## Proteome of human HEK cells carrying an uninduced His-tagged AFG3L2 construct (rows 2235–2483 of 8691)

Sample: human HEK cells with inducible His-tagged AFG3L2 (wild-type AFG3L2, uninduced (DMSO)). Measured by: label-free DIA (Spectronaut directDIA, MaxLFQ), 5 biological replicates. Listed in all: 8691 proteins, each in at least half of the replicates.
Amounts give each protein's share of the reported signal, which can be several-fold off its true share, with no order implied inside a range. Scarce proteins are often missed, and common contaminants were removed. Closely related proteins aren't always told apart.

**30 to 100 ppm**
- ABI2 – Abl interactor 2
- ACBD5 – Acyl-CoA-binding domain-containing protein 5
- ACSL4 – Long-chain-fatty-acid--CoA ligase 4
- ADI1 – Acireductone dioxygenase
- AHCYL2 – Adenosylhomocysteinase 3
- AIMP2 – Aminoacyl tRNA synthase complex-interacting multifunctional protein 2
- AKAP17A – A-kinase anchor protein 17A
- AKAP8L – A-kinase anchor protein 8-like
- ALDH16A1 – Aldehyde dehydrogenase family 16 member A1
- ANAPC5 – Anaphase-promoting complex subunit 5
- ANXA7 – Annexin A7
- ARAF – Serine/threonine-protein kinase A-Raf
- ARFIP1 – Arfaptin-1
- ARID1A – AT-rich interactive domain-containing protein 1A
- ARK2N – Protein ARK2N
- ARMC1 – Armadillo repeat-containing protein 1
- ARMC6 – Armadillo repeat-containing protein 6
- ARMT1 – Damage-control phosphatase ARMT1
- ARPC1B – Actin-related protein 2/3 complex subunit 1B
- ATAD2 – ATPase family AAA domain-containing protein 2
- ATG3 – Ubiquitin-like-conjugating enzyme ATG3
- ATG9A – Autophagy-related protein 9A
- ATP5MF – ATP synthase F(0) complex subunit f, mitochondrial
- ATPAF1 – ATP synthase mitochondrial F1 complex assembly factor 1
- ATRX – Transcriptional regulator ATRX
- BAG3 – BAG family molecular chaperone regulator 3
- BAZ1A – Bromodomain adjacent to zinc finger domain protein 1A
- BCL7C – B-cell CLL/lymphoma 7 protein family member C
- BPNT2 – Golgi-resident adenosine 3',5'-bisphosphate 3'-phosphatase
- BRD4 – Bromodomain-containing protein 4
- BRD8 – Bromodomain-containing protein 8
- C5orf22 – UPF0489 protein C5orf22
- CAMLG – Guided entry of tail-anchored proteins factor CAMLG
- CASP8 – Caspase-8
- CCDC22 – Coiled-coil domain-containing protein 22
- CCDC59 – Thyroid transcription factor 1-associated protein 26
- CDC16 – Cell division cycle protein 16 homolog
- CDKN2A – Cyclin-dependent kinase inhibitor 2A
- CDV3 – Protein CDV3 homolog
- CFDP1 – Craniofacial development protein 1
- CGGBP1 – CGG triplet repeat-binding protein 1
- CHMP6 – Charged multivesicular body protein 6
- CIT – Citron Rho-interacting kinase
- CIZ1 – Cip1-interacting zinc finger protein
- CREBBP – CREB-binding protein
- CRLF3 – Cytokine receptor-like factor 3
- CSTF2T – Cleavage stimulation factor subunit 2 tau variant
- CTNNBL1 – Beta-catenin-like protein 1
- CZIB – CXXC motif containing zinc binding protein
- DAZAP1 – DAZ-associated protein 1
- DCUN1D5 – DCN1-like protein 5
- DDX31 – ATP-dependent DNA helicase DDX31
- DDX41 – Probable ATP-dependent RNA helicase DDX41
- DDX52 – Probable ATP-dependent RNA helicase DDX52
- DPH2 – 2-(3-amino-3-carboxypropyl)histidine synthase subunit 2
- DPP3 – Dipeptidyl peptidase 3
- DUSP12 – Dual specificity protein phosphatase 12
- DVL1 – Segment polarity protein dishevelled homolog DVL-1
- DYNC2H1 – Cytoplasmic dynein 2 heavy chain 1
- EARS2 – Nondiscriminating glutamyl-tRNA synthetase EARS2, mitochondrial
- EIF2A – Eukaryotic translation initiation factor 2A
- EIF2B1 – Translation initiation factor eIF2B subunit alpha
- ENSA – Alpha-endosulfine
- EXD2 – Exonuclease 3'-5' domain-containing protein 2
- EXOC8 – Exocyst complex component 8
- FAF2 – FAS-associated factor 2
- FASTKD2 – FAST kinase domain-containing protein 2, mitochondrial
- FHIP2A – FHF complex subunit HOOK interacting protein 2A
- FNTA – Protein farnesyltransferase/geranylgeranyltransferase type-1 subunit alpha
- FTO – Alpha-ketoglutarate-dependent dioxygenase FTO
- FUCA1 – Tissue alpha-L-fucosidase
- GADD45GIP1 – Large ribosomal subunit protein mL64
- GALNT12 – Polypeptide N-acetylgalactosaminyltransferase 12
- GEMIN6 – Gem-associated protein 6
- GGA1 – ADP-ribosylation factor-binding protein GGA1
- GLG1 – Golgi apparatus protein 1
- GOLGA2 – Golgin subfamily A member 2
- GOPC – Golgi-associated PDZ and coiled-coil motif-containing protein
- GPALPP1 – GPALPP motifs-containing protein 1
- GPD1L – Glycerol-3-phosphate dehydrogenase 1-like protein
- GPN1 – GPN-loop GTPase 1
- GRK2 – Beta-adrenergic receptor kinase 1
- H1-0 – Histone H1.0
- HARS2 – Histidine--tRNA ligase, mitochondrial
- HEATR3 – HEAT repeat-containing protein 3
- HECTD3 – E3 ubiquitin-protein ligase HECTD3
- HIBCH – 3-hydroxyisobutyryl-CoA hydrolase, mitochondrial
- HMG20A – High mobility group protein 20A
- HNRNPLL – Heterogeneous nuclear ribonucleoprotein L-like
- HSPA13 – Heat shock 70 kDa protein 13
- IFNGR1 – Interferon gamma receptor 1
- IMP3 – U3 small nucleolar ribonucleoprotein protein IMP3
- INTS14 – Integrator complex subunit 14
- IQCA1 – Dynein regulatory complex protein 11
- ISCA1 – Iron-sulfur cluster assembly 1 homolog, mitochondrial
- JPT1 – Jupiter microtubule associated homolog 1
- KATNA1 – Katanin p60 ATPase-containing subunit A1
- KCTD8 – BTB/POZ domain-containing protein KCTD8
- KHDRBS3 – KH domain-containing, RNA-binding, signal transduction-associated protein 3
- KLHL15 – Kelch-like protein 15
- L3MBTL2 – Lethal(3)malignant brain tumor-like protein 2
- LAMP2 – Lysosome-associated membrane glycoprotein 2
- LARP7 – La-related protein 7
- LMAN2L – VIP36-like protein
- LRRC8E – Volume-regulated anion channel subunit LRRC8E
- LRWD1 – Leucine-rich repeat and WD repeat-containing protein 1
- LSM8 – U6 snRNA-associated Sm-like protein LSm8
- MAIP1 – m-AAA protease-interacting protein 1, mitochondrial
- MAN2A1 – Alpha-mannosidase 2
- MAOA – Amine oxidase [flavin-containing] A
- MCMBP – Mini-chromosome maintenance complex-binding protein
- MECP2 – Methyl-CpG-binding protein 2
- METTL1 – tRNA (guanine-N(7)-)-methyltransferase
- MID1 – E3 ubiquitin-protein ligase Midline-1
- MPST – 3-mercaptopyruvate sulfurtransferase
- MRPL13 – Large ribosomal subunit protein uL13m
- MRPL16 – Large ribosomal subunit protein uL16m
- MRPL44 – Large ribosomal subunit protein mL44
- MRPL9 – Large ribosomal subunit protein bL9m
- MRPS11 – Small ribosomal subunit protein uS11m
- MRPS27 – Small ribosomal subunit protein mS27
- MRPS31 – Small ribosomal subunit protein mS31
- MRPS5 – Small ribosomal subunit protein uS5m
- MSI2 – RNA-binding protein Musashi homolog 2
- MTFP1 – Mitochondrial fission process protein 1
- MTIF2 – Translation initiation factor IF-2, mitochondrial
- MTR – Methionine synthase
- MTX2 – Metaxin-2
- MYH14 – Myosin-14
- NCAPD3 – Condensin-2 complex subunit D3
- NCAPG2 – Condensin-2 complex subunit G2
- NDC1 – Nucleoporin NDC1
- NDC80 – Kinetochore protein NDC80 homolog
- NDUFA13 – NADH dehydrogenase [ubiquinone] 1 alpha subcomplex subunit 13
- NDUFAF3 – NADH dehydrogenase [ubiquinone] 1 alpha subcomplex assembly factor 3
- NDUFAF4 – NADH dehydrogenase [ubiquinone] 1 alpha subcomplex assembly factor 4
- NDUFS4 – NADH dehydrogenase [ubiquinone] iron-sulfur protein 4, mitochondrial
- NEDD8 – Ubiquitin-like protein NEDD8
- NEK9 – Serine/threonine-protein kinase Nek9
- NFS1 – Cysteine desulfurase
- NIF3L1 – NIF3-like protein 1
- NOL6 – Nucleolar protein 6
- NPM3 – Nucleoplasmin-3
- NR3C1 – Glucocorticoid receptor
- NRF1 – Nuclear respiratory factor 1
- NSDHL – Sterol-4-alpha-carboxylate 3-dehydrogenase, decarboxylating
- NSMCE3 – Non-structural maintenance of chromosomes element 3 homolog
- NUP37 – Nucleoporin Nup37
- OGFOD1 – Prolyl 3-hydroxylase OGFOD1
- OS9 – Protein OS-9
- PBRM1 – Protein polybromo-1
- PDCL – Phosducin-like protein
- PDF – Peptide deformylase, mitochondrial
- PEA15 – Astrocytic phosphoprotein PEA-15
- PFKFB2 – 6-phosphofructo-2-kinase/fructose-2,6-bisphosphatase 2
- PGGT1B – Geranylgeranyl transferase type-1 subunit beta
- PGLS – 6-phosphogluconolactonase
- PGP – Glycerol-3-phosphate phosphatase
- PHF23 – PHD finger protein 23
- PHKG2 – Phosphorylase b kinase gamma catalytic chain, liver/testis isoform
- PML – Protein PML
- PNO1 – RNA-binding protein PNO1
- POLD3 – DNA polymerase delta subunit 3
- POLR3C – DNA-directed RNA polymerase III subunit RPC3
- PPCS – Phosphopantothenate--cysteine ligase
- PPIH – Peptidyl-prolyl cis-trans isomerase H
- PPM1F – Protein phosphatase 1F
- PPP1R10 – Serine/threonine-protein phosphatase 1 regulatory subunit 10
- PPP1R9B – Neurabin-2
- PPP4R2 – Serine/threonine-protein phosphatase 4 regulatory subunit 2
- PRC1 – Protein regulator of cytokinesis 1
- PRKAA1 – 5'-AMP-activated protein kinase catalytic subunit alpha-1
- PRMT5 – Protein arginine N-methyltransferase 5
- PTGFRN – Prostaglandin F2 receptor negative regulator
- PTPN23 – Tyrosine-protein phosphatase non-receptor type 23
- QDPR – Dihydropteridine reductase
- RAB34 – Ras-related protein Rab-34
- RAB6B – Ras-related protein Rab-6B
- RALBP1 – RalA-binding protein 1
- RAVER1 – Ribonucleoprotein PTB-binding 1
- RBM19 – Probable RNA-binding protein 19
- RBMX2 – RNA-binding motif protein, X-linked 2
- RHOT2 – Mitochondrial Rho GTPase 2
- RNGTT – mRNA-capping enzyme
- RPL36A – Large ribosomal subunit protein eL42
- RPS11 – Small ribosomal subunit protein uS17
- RPS19BP1 – Active regulator of SIRT1
- RTF2 – Replication termination factor 2
- SCAF4 – SR-related and CTD-associated factor 4
- SCCPDH – Saccharopine dehydrogenase-like oxidoreductase
- SCO2 – Protein SCO2 homolog, mitochondrial
- SCRN1 – Secernin-1
- SEC24B – Protein transport protein Sec24B
- SERPINB1 – Leukocyte elastase inhibitor
- SGSH – N-sulphoglucosamine sulphohydrolase
- SGTB – Small glutamine-rich tetratricopeptide repeat-containing protein beta
- SH3BGRL – Adapter SH3BGRL
- SHOC2 – Leucine-rich repeat protein SHOC-2
- SLC30A9 – Proton-coupled zinc antiporter SLC30A9, mitochondrial
- SMN1 – Survival motor neuron protein
- SMYD5 – Protein-lysine N-trimethyltransferase SMYD5
- SNIP1 – Smad nuclear-interacting protein 1
- SNRPB – Small nuclear ribonucleoprotein-associated proteins B and B'
- SNX18 – Sorting nexin-18
- SNX27 – Sorting nexin-27
- STRN – Striatin
- SUCLG1 – Succinate--CoA ligase [ADP/GDP-forming] subunit alpha, mitochondrial
- SUPV3L1 – ATP-dependent RNA helicase SUPV3L1, mitochondrial
- TAOK1 – Serine/threonine-protein kinase TAO1
- TBC1D24 – TBC1 domain family member 24
- TBC1D5 – TBC1 domain family member 5
- TEX264 – Testis-expressed protein 264
- THUMPD1 – THUMP domain-containing protein 1
- TIA1 – Cytotoxic granule associated RNA binding protein TIA1
- TIMM13 – Mitochondrial import inner membrane translocase subunit Tim13
- TLK2 – Serine/threonine-protein kinase tousled-like 2
- TM9SF3 – Transmembrane 9 superfamily member 3
- TMEM259 – Membralin
- TMEM30A – Cell cycle control protein 50A
- TOR1A – Torsin-1A
- TPRKB – EKC/KEOPS complex subunit TPRKB
- TRAFD1 – TRAF-type zinc finger domain-containing protein 1
- TRIM24 – Transcription intermediary factor 1-alpha
- TRIM27 – Zinc finger protein RFP
- TRMU – Mitochondrial tRNA-specific 2-thiouridylase 1
- TTF2 – Transcription termination factor 2
- TWF2 – Twinfilin-2
- UBE3A – Ubiquitin-protein ligase E3A
- UBE4A – Ubiquitin conjugation factor E4 A
- UBE4B – Ubiquitin conjugation factor E4 B
- UBR7 – Putative E3 ubiquitin-protein ligase UBR7
- UPF3B – Regulator of nonsense transcripts 3B
- UQCRB – Cytochrome b-c1 complex subunit 7
- URB1 – Nucleolar pre-ribosomal-associated protein 1
- URI1 – Unconventional prefoldin RPB5 interactor 1
- USP16 – Ubiquitin carboxyl-terminal hydrolase 16
- VPS26B – Vacuolar protein sorting-associated protein 26B
- VPS4B – Vacuolar protein sorting-associated protein 4B
- VPS52 – Vacuolar protein sorting-associated protein 52 homolog
- WAPL – Wings apart-like protein homolog
- WIZ – Protein Wiz
- WTAP – Pre-mRNA-splicing regulator WTAP
- XPNPEP1 – Xaa-Pro aminopeptidase 1
- YES1 – Tyrosine-protein kinase Yes
- ZBTB10 – Zinc finger and BTB domain-containing protein 10
- ZC3H7B – Zinc finger CCCH domain-containing protein 7B
- ZCRB1 – Zinc finger CCHC-type and RNA-binding motif-containing protein 1
- ZNF622 – Cytoplasmic 60S subunit biogenesis factor ZNF622
- ZNF768 – Zinc finger protein 768